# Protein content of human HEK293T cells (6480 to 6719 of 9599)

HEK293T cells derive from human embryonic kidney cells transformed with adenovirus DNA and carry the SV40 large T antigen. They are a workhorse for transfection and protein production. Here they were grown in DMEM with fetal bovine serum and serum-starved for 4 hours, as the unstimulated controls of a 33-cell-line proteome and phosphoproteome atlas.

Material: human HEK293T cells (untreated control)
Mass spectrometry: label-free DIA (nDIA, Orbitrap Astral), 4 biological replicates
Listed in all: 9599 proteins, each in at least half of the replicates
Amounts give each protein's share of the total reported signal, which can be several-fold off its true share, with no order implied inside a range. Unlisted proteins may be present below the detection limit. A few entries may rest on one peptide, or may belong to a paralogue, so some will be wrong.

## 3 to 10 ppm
ABCA2, ATP-binding cassette sub-family A member 2
ACSL6, Long-chain-fatty-acid--CoA ligase 6
ACYP2, Acylphosphatase-2
ADAM15, Disintegrin and metalloproteinase domain-containing protein 15
AFG1L, AFG1-like ATPase
AFTPH, Aftiphilin
AHR, Aryl hydrocarbon receptor
ALK, ALK tyrosine kinase receptor
ALKBH3, Alpha-ketoglutarate-dependent dioxygenase alkB homolog 3
AP4E1, AP-4 complex subunit epsilon-1
ARMCX5, Armadillo repeat-containing X-linked protein 5
ATF7, Cyclic AMP-dependent transcription factor ATF-7
ATP11B, Phospholipid-transporting ATPase IF
ATP9A, Probable phospholipid-transporting ATPase IIA
ATRIP, ATR-interacting protein
AURKA, Aurora kinase A
B3GLCT, Beta-1,3-glucosyltransferase
BARD1, BRCA1-associated RING domain protein 1
BBS2, BBSome complex member BBS2
BICRA, BRD4-interacting chromatin-remodeling complex-associated protein
BIN3, Bridging integrator 3
BLOC1S4, Biogenesis of lysosome-related organelles complex 1 subunit 4
BLTP2, Bridge-like lipid transfer protein family member 2
BRCA2, Breast cancer type 2 susceptibility protein
C15orf39, Uncharacterized protein C15orf39
C5orf24, UPF0461 protein C5orf24
C8orf88, Uncharacterized protein C8orf88
CALCOCO2, Calcium-binding and coiled-coil domain-containing protein 2
CAMKK1, Calcium/calmodulin-dependent protein kinase kinase 1
CBX6, Chromobox protein homolog 6
CCDC90B, Coiled-coil domain-containing protein 90B, mitochondrial
CDK17, Cyclin-dependent kinase 17
CDK2AP1, Cyclin-dependent kinase 2-associated protein 1
CENPT, Centromere protein T
CERS1, Ceramide synthase 1
CHML, Rab proteins geranylgeranyltransferase component A 2
CKS2, Cyclin-dependent kinases regulatory subunit 2
CLCN5, H(+)/Cl(-) exchange transporter 5
CLK3, Dual specificity protein kinase CLK3
COA1, Cytochrome c oxidase assembly factor 1 homolog
COQ2, 4-hydroxybenzoate polyprenyltransferase, mitochondrial
CRCP, DNA-directed RNA polymerase III subunit RPC9
CSNK1G2, Casein kinase I isoform gamma-2
DAPK3, Death-associated protein kinase 3
DCAF5, DDB1- and CUL4-associated factor 5
DCLK1, Serine/threonine-protein kinase DCLK1
DCLRE1C, Protein artemis
DENND10, DENN domain-containing protein 10
DENND2B, DENN domain-containing protein 2B
DENND4B, DENN domain-containing protein 4B
DENND6A, Protein DENND6A
DEPDC7, DEP domain-containing protein 7
DHRSX, Polyprenol dehydrogenase
DNAH7, Dynein axonemal heavy chain 7
DOT1L, Histone-lysine N-methyltransferase, H3 lysine-79 specific
EFHD1, EF-hand domain-containing protein D1
EFNB2, Ephrin-B2
ELOVL7, Very long chain fatty acid elongase 7
EME1, Structure-specific endonuclease subunit EME1
EPC1, Enhancer of polycomb homolog 1
EPHB2, Ephrin type-B receptor 2
ESRRA, Steroid hormone receptor ERR1
FADS2, Acyl-CoA 6-desaturase
FAM120C, Constitutive coactivator of PPAR-gamma-like protein 2
FAM193A, Protein FAM193A
FAM210B, Protein FAM210B, mitochondrial
FAM229B, Protein FAM229B
FAR2, Fatty acyl-CoA reductase 2
FARP2, FERM, ARHGEF and pleckstrin domain-containing protein 2
FBXO38, F-box only protein 38
FBXO4, F-box only protein 4
FBXO42, F-box only protein 42
FBXO5, F-box only protein 5
FCHSD2, F-BAR and double SH3 domains protein 2
FGD4, FYVE, RhoGEF and PH domain-containing protein 4
FHIP2B, FHF complex subunit HOOK-interacting protein 2B
FKRP, Ribitol 5-phosphate transferase FKRP
GALNS, N-acetylgalactosamine-6-sulfatase
GLCCI1, Glucocorticoid-induced transcript 1 protein
GRAMD1A, Protein Aster-A
GRB10, Growth factor receptor-bound protein 10
GTPBP2, GTP-binding protein 2
H2AC18, Histone H2A type 2-A
HERC3, Probable E3 ubiquitin-protein ligase HERC3
HMGXB4, HMG domain-containing protein 4
HUS1, Checkpoint protein HUS1
ICE2, Little elongation complex subunit 2
IFT46, Intraflagellar transport protein 46 homolog
INPP1, Inositol polyphosphate 1-phosphatase
IP6K1, Inositol hexakisphosphate kinase 1
ITM2C, Integral membrane protein 2C
ITPKC, Inositol-trisphosphate 3-kinase C
JADE1, Protein Jade-1
JUND, Transcription factor JunD
KANSL1, KAT8 regulatory NSL complex subunit 1
KAT14, Cysteine-rich protein 2-binding protein
KAT6B, Histone acetyltransferase KAT6B
KCNAB2, Voltage-gated potassium channel subunit beta-2
KDM5B, Lysine-specific demethylase 5B
KDM8, Bifunctional peptidase and arginyl-hydroxylase JMJD5
KHDC4, KH homology domain-containing protein 4
KHNYN, Protein KHNYN
KLC3, Kinesin light chain 3
KLF13, Krueppel-like factor 13
KLHL42, Kelch-like protein 42
KMT2C, Histone-lysine N-methyltransferase 2C
KRT23, Keratin, type I cytoskeletal 23
KSR1, Kinase suppressor of Ras 1
LAMB2, Laminin subunit beta-2
LARP6, La-related protein 6
LCMT2, tRNA wybutosine-synthesizing protein 4
LIMK2, LIM domain kinase 2
LMBRD2, G-protein coupled receptor-associated protein LMBRD2
LRRC8E, Volume-regulated anion channel subunit LRRC8E
LSM11, U7 snRNA-associated Sm-like protein LSm11
MAD2L2, Mitotic spindle assembly checkpoint protein MAD2B
MAOB, Amine oxidase [flavin-containing] B
MAP1A, Microtubule-associated protein 1A
MAP4K3, Mitogen-activated protein kinase kinase kinase kinase 3
MAPK12, Mitogen-activated protein kinase 12
MAPK13, Mitogen-activated protein kinase 13
MARF1, Meiosis regulator and mRNA stability factor 1
MBD4, Methyl-CpG-binding domain protein 4
MBIP, MAP3K12-binding inhibitory protein 1
MEF2A, Myocyte-specific enhancer factor 2A
MGRN1, E3 ubiquitin-protein ligase MGRN1
MIIP, Migration and invasion-inhibitory protein
MNX1, Motor neuron and pancreas homeobox protein 1
MYO1G, Unconventional myosin-Ig
NABP1, SOSS complex subunit B2
NAT1, Arylamine N-acetyltransferase 1
NBEAL2, Neurobeachin-like protein 2
NFKBIA, NF-kappa-B inhibitor alpha
NKX2-4, Homeobox protein Nkx-2.4
NME6, Nucleoside diphosphate kinase 6
NOCT, Nocturnin
NSMAF, Protein FAN
OFD1, Centriole and centriolar satellite protein OFD1
OGDHL, 2-oxoglutarate dehydrogenase-like, mitochondrial
OTUD5, OTU domain-containing protein 5
PAN3, PAN2-PAN3 deadenylation complex subunit PAN3
PBX1, Pre-B-cell leukemia transcription factor 1
PCDH7, Protocadherin-7
PCIF1, mRNA (2'-O-methyladenosine-N(6)-)-methyltransferase
PDK2, [Pyruvate dehydrogenase (acetyl-transferring)] kinase isozyme 2, mitochondrial
PDSS1, All trans-polyprenyl-diphosphate synthase PDSS1
PECR, Peroxisomal trans-2-enoyl-CoA reductase
PGAP4, GPI-N-acetylgalactosamine transferase PGAP4
PHETA1, Sesquipedalian-1
PHF20L1, PHD finger protein 20-like protein 1
PIGO, GPI ethanolamine phosphate transferase 3, catalytic subunit
POC5, Centrosomal protein POC5
POLK, DNA polymerase kappa
POM121, Nuclear envelope pore membrane protein POM 121
POMT1, Protein O-mannosyl-transferase 1
PPP1R35, Protein phosphatase 1 regulatory subunit 35
PPP1R37, Protein phosphatase 1 regulatory subunit 37
PRAG1, Inactive tyrosine-protein kinase PRAG1
PRKAR1B, cAMP-dependent protein kinase type I-beta regulatory subunit
PRKD3, Serine/threonine-protein kinase D3
PRKG1, cGMP-dependent protein kinase 1
PRKG2, cGMP-dependent protein kinase 2
PRMT9, Protein arginine N-methyltransferase 9
PRXL2B, Prostamide/prostaglandin F synthase
PTDSS2, Phosphatidylserine synthase 2
PTPN3, Tyrosine-protein phosphatase non-receptor type 3
PTS, 6-pyruvoyl tetrahydrobiopterin synthase
PTTG1, Securin
RAB31, Ras-related protein Rab-31
RAD54B, DNA repair and recombination protein RAD54B
RAD54L2, Helicase ARIP4
RASA3, Ras GTPase-activating protein 3
RASSF2, Ras association domain-containing protein 2
RASSF8, Ras association domain-containing protein 8
RGP1, RAB6A-GEF complex partner protein 2
RIOK3, Serine/threonine-protein kinase RIO3
RNF170, E3 ubiquitin-protein ligase RNF170
RPS26P11, Putative ribosomal protein eS26-like
RPS6KA5, Ribosomal protein S6 kinase alpha-5
SALL2, Sal-like protein 2
SATB2, DNA-binding protein SATB2
SDK2, Protein sidekick-2
SECISBP2L, Selenocysteine insertion sequence-binding protein 2-like
SESN1, Sestrin-1
SGO2, Shugoshin 2
SLC19A1, Reduced folate transporter
SLC20A2, Sodium-dependent phosphate transporter 2
SLC25A36, Solute carrier family 25 member 36
SLC27A2, Long-chain fatty acid transport protein 2
SLC35B4, Nucleotide sugar transporter SLC35B4
SLC38A10, Solute carrier family 38 member 10
SLC67A1, Solute carrier family 67 member A1
SLC9A1, Sodium/hydrogen exchanger 1
SLFN5, Schlafen family member 5
SMPDL3B, Acid sphingomyelinase-like phosphodiesterase 3b
SNAPC4, snRNA-activating protein complex subunit 4
SNTA1, Alpha-1-syntrophin
SNX21, Sorting nexin-21
SOS2, Son of sevenless homolog 2
SP2, Transcription factor Sp2
SPRYD3, SPRY domain-containing protein 3
SREK1IP1, Protein SREK1IP1
ST3GAL4, CMP-N-acetylneuraminate-beta-galactosamide-alpha-2,3-sialyltransferase 4
STON1, Stonin-1
SUMF1, Formylglycine-generating enzyme
SV2A, Synaptic vesicle glycoprotein 2A
SVBP, Small vasohibin-binding protein
TCEAL3, Transcription elongation factor A protein-like 3
TCF12, Transcription factor 12
TEDC1, Tubulin epsilon and delta complex protein 1
THAP4, Peroxynitrite isomerase THAP4
TLCD1, TLC domain-containing protein 1
TLK1, Serine/threonine-protein kinase tousled-like 1
TMEM63A, Mechanosensitive cation channel TMEM63A
TMUB2, Transmembrane and ubiquitin-like domain-containing protein 2
TRAPPC10, Trafficking protein particle complex subunit 10
TRIM46, Tripartite motif-containing protein 46
TRIM5, Tripartite motif-containing protein 5
TRPC5, Short transient receptor potential channel 5
TRPM4, Transient receptor potential cation channel subfamily M member 4
TTC7B, Tetratricopeptide repeat protein 7B
TTF1, Transcription termination factor 1
TUBA8, Tubulin alpha-8 chain
TYW1, S-adenosyl-L-methionine-dependent tRNA 4-demethylwyosine synthase TYW1
UBN1, Ubinuclein-1
UBTD2, Ubiquitin domain-containing protein 2
URM1, Ubiquitin-related modifier 1
USP20, Ubiquitin carboxyl-terminal hydrolase 20
VKORC1, Vitamin K epoxide reductase complex subunit 1
VPS8, Vacuolar protein sorting-associated protein 8 homolog
WDFY3, WD repeat and FYVE domain-containing protein 3
WDR59, GATOR2 complex protein WDR59
XKR8, XK-related protein 8
ZBTB2, Zinc finger and BTB domain-containing protein 2
ZBTB43, Zinc finger and BTB domain-containing protein 43
ZC2HC1A, Zinc finger C2HC domain-containing protein 1A
ZDHHC6, Palmitoyltransferase ZDHHC6
ZFHX3, Zinc finger homeobox protein 3
ZFHX4, Zinc finger homeobox protein 4
ZIC2, Zinc finger protein ZIC 2